# REM19, B3 domain-containing protein REM19 in Arabidopsis thaliana

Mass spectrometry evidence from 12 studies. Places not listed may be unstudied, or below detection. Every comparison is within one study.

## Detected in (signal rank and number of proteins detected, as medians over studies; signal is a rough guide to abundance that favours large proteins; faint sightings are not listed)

- seedling — rank 1900 of 5200 (4 studies, 1300 to 3900)
- shoot — rank 2400 of 5200 (2 studies, 2000 to 2800)
- whole plant — rank 3500 of 7500 (2 studies, 2600 to 4300)
- rosette — rank 2800 of 4600 (2 studies, 2600 to 3000)
- seed — rank 4900 of 7800 (1 study)

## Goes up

- pNHP2 line vs wild type [leaves of 28-day-old Arabidopsis thaliana plants]: 2-fold (n=3)

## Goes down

- 72 h white light vs 0 h (etiolated) [whole seedlings of Arabidopsis thaliana Col-0 grown 3 days in the dark]: 2.1-fold (n=3)
- 96 h white light vs 0 h (etiolated) [whole seedlings of Arabidopsis thaliana Col-0 grown 3 days in the dark]: 2.3-fold (n=3)
- var1-1 mutant vs wild type, under cold stress at 12 °C [whole Arabidopsis thaliana plants]: 2.6-fold (n=3)

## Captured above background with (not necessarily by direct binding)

- histone H2B-TurboID pull-down vs nuclear TurboID-YFP control [biotin-labelled streptavidin pull-downs from transgenic Arabidopsis thaliana seedlings expressing nuclear TurboID-YFP]: 4.6-fold (n=3)